Hordeum vulgare Uncharacterized protein (A0A287X5U8)

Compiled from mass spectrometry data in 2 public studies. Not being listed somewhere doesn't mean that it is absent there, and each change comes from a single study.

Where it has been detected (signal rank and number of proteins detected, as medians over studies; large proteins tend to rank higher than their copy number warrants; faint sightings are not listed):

• root	no. 86 of 1900 (1 study)
• shoot	no. 120 of 1800 (1 study)
• root tip	no. 730 of 3900 (1 study)